Hsp90 cochaperone (STI1) in Candida albicans

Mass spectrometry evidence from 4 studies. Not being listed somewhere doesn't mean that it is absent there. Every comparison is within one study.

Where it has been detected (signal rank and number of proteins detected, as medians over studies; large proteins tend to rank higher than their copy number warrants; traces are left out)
- cultured cells | #170 of 3600 (3 studies, 64 to 680)
- bone marrow-derived macrophages (Mus musculus with Candida albicans) | #730 of 9300 (1 study)

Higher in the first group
- YNB-NAG vs YNB minimal medium — Candida albicans SC5314 cells — 1.9x (n=4)
- Lee medium vs YNB minimal medium — Candida albicans SC5314 cells — 2.3x (n=4)